# Caenorhabditis elegans CELE_E01B7.2, Uncharacterized protein

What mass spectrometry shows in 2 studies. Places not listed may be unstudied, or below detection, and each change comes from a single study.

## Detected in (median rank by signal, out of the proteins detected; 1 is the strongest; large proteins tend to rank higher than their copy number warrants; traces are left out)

* young adult — no. 3300 of 5400 (1 study)

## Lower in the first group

* UV-B (60 mJ/cm2, 6 h) vs mock treatment [whole L1 larvae of Caenorhabditis elegans (wild type N2)]: 1.6× (n=5)
* UV-B (60 mJ/cm2, 6 h) vs mock treatment [whole L1 larvae of Caenorhabditis elegans lin-52(n771) mutants]: 1.6× (n=5)